Title: TG 49:2

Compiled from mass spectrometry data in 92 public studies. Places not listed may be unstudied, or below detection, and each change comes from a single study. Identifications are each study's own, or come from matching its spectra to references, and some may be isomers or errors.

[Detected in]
- blood plasma (Homo sapiens); 16 studies
- blood serum (Homo sapiens); 7 studies
- liver (Mus musculus); 6 studies
- blood plasma (Mus musculus); 4 studies
- blood plasma (Rattus norvegicus); 4 studies
- subcutaneous adipose tissue (Homo sapiens); 3 studies
- feces (Homo sapiens); 3 studies
- cecal contents (Mus musculus); 3 studies
- sciatic nerve (Mus musculus); 3 studies
- visceral adipose tissue (Homo sapiens); 2 studies
- Huh-7 Lok cells (Homo sapiens); 2 studies
- liver (Homo sapiens); 2 studies
- kidney (Mus musculus); 2 studies
- retina (Mus musculus); 2 studies
- lung airways (Mus musculus); 2 studies
- heart (Mus musculus); 2 studies
- liver (Rattus norvegicus); 2 studies
- eggs (Aedes albopictus); 1 study
- bulb (Allium sativum); 1 study
- blood plasma (Bos taurus); 1 study
- follicular fluid (Bos taurus); 1 study
- duodenum (Canis lupus familiaris); 1 study
- ileum (Canis lupus familiaris); 1 study
- head (Drosophila melanogaster); 1 study
- fruit (Fragaria x ananassa); 1 study
- MDA-MB-468 cells (Homo sapiens); 1 study
- adipocytes (Homo sapiens); 1 study
- urine (Homo sapiens); 1 study
- dried blood spots (Homo sapiens); 1 study
- Huh7 cells (Homo sapiens); 1 study
- GSC 8-11 cells (Homo sapiens); 1 study
- pancreatic cyst fluid (Homo sapiens); 1 study
- skeletal muscle (Homo sapiens); 1 study
- muscle (Homo sapiens); 1 study
- cerebrospinal fluid (Homo sapiens); 1 study
- K562 cells (Homo sapiens); 1 study
- tongue (Homo sapiens); 1 study
- CD4+ T cells (Homo sapiens); 1 study
- breast milk (Homo sapiens); 1 study
- prostate (Homo sapiens); 1 study
- 22Rv1 cells (Homo sapiens); 1 study
- HCT116 cells (Homo sapiens); 1 study
- thyroid (Homo sapiens); 1 study
- aortic valve (Homo sapiens); 1 study
- frontal cortex (Homo sapiens); 1 study
- Hep3B cells (Homo sapiens); 1 study
- leaf (Lactuca sativa); 1 study
- fruit (Malus domestica); 1 study
- juvenile whole animal (Metacarcinus magister); 1 study
- proximal small intestine (Mus musculus); 1 study
- distal small intestine (Mus musculus); 1 study
- dorsal root ganglion (Mus musculus); 1 study
- macrophages (Mus musculus); 1 study
- skeletal muscle (Mus musculus); 1 study
- inguinal adipose tissue (Mus musculus); 1 study
- perigonadal adipose tissue (Mus musculus); 1 study
- MC38 tumor (Mus musculus); 1 study
- visceral adipose tissue (Mus musculus); 1 study
- cerebral cortex (Mus musculus); 1 study
- feces (Mus musculus); 1 study
- CD4+ T cells (Mus musculus); 1 study
- portal vein plasma (Mus musculus); 1 study
- leaf (Ocimum basilicum); 1 study
- supraspinatus muscle (Rattus norvegicus); 1 study
- distal colon (Rattus norvegicus); 1 study
- colon (Rattus norvegicus); 1 study
- intestinal neoplasm (Rattus norvegicus); 1 study
- blood serum (Rattus norvegicus); 1 study
- gastrocnemius muscle (Rattus norvegicus); 1 study
- heart (Rattus norvegicus); 1 study
- kidney (Rattus norvegicus); 1 study
- lung (Rattus norvegicus); 1 study
- fruit (Solanum lycopersicum); 1 study
- feces (microbial community with Homo sapiens); 1 study

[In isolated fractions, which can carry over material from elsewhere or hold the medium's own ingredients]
- culture medium (Homo sapiens); 1 study
- blood plasma, HDL (Homo sapiens); 1 study
- frontal cortex, extracellular vesicles (Homo sapiens); 1 study
- endothelial cells, extracellular vesicles (Mus musculus); 1 study
- blood plasma, lipoprotein fractions (Mus musculus); 1 study
- cultured cells, culture medium (Veillonella parvula); 1 study

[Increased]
- plasma of 36-week-old non-obese diabetic (NOD) mice | diabetic (type 1 diabetes) vs non-diabetic | 2.6× (n=30)
- blood plasma from adult women | saturated fat diet (4 weeks) vs baseline | 2.5× (n=7)
- blood plasma of healthy adult volunteers | enteral nutrition diet vs omnivore diet, day 5 | 2.6× (n=9)
- blood plasma of rats fed a high-fat diet | after meal vs before meal, high-fat diet | 1.9× (n=10)
- serum from older men | diabetes vs non-diabetic controls | 2.2× (n=5)
- colon of rats | fish oil vs no fish oil, both with AOM | 1.8× (n=3)
- distal colon of rats | fish oil vs no fish oil, without tumor | 2× (n=3)
- dried blood spots from older men | diabetes vs non-diabetic controls | 2.7× (n=5)
- human HCT 116 colon carcinoma cells | outer layer of 3D spheroid vs 2D monolayer | 2.7× (n=4)
- liver of male humanized PPARa mice | PFOA vs vehicle | 5.8× (n=5)
- liver of adult male C57BL/6 mice | maternal high-fat diet vs maternal control diet, offspring on control diet | 4.3× (n=5)
- liver of adult male C57BL/6 mice | high-fat diet for mother and offspring vs control diet for both | 15× (n=4)
- liver of adult male C57BL/6 mice | high-fat diet for mother and offspring vs control diet for both, in macrophage Hif1a knockout | 6.2× (n=5)
- left supraspinatus muscle of rats | 10 days after rotator cuff tear vs before tear | 1.5× (n=5)
- left supraspinatus muscle of rats | 60 days after rotator cuff tear vs before tear | 1.8× (n=5)

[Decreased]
- blood plasma of rats | resistant starch diet vs control starch diet | 1.6× (n=7)
- plasma of obese postmenopausal breast cancer survivors on the Ornish diet weight-loss program | 6 months vs baseline on the Ornish diet | 1.8× (n=10)
- blood plasma of male C57BL/6 mice | high-fat diet vs control diet, at 16 weeks | 4.9× (n=10)
- blood plasma of male C57BL/6 mice | high-fat diet vs control diet, at 24 weeks | 1.7× (n=8)
- blood plasma of healthy adult volunteers | vegan diet vs omnivore diet, day 5 | 4.9× (n=9)
- blood plasma of rats fed a high-fat diet vs blood plasma of rats fed a low-fat control diet | high-fat diet vs low-fat control diet, before meal | 2.3× (n=10)
- cecal contents of C57BL/6J mice | high-fat diet (placebo water) vs chow diet | 27× (n=3)
- dorsal root ganglia of male C57BL/6 mice | diet reversal to 10% fat vs continued high-fat diet, at 24 weeks | 1.7× (n=10)
- heads of adult Drosophila melanogaster | glial Ak1 knockdown vs control | 1.6× (n=3)
- heart of adult male F344 rats | 8 weeks of endurance training vs sedentary control | 1.6× (n=5)
- liver of adult male C57BL/6 mice | macrophage Hif1a knockout vs wild type, maternal high-fat diet and control diet for offspring | 4.6× (n=5)
- microdissected lung airways of adult male BALB/c mice | house dust mite sensitization vs saline, filtered air | 1.8× (n=8)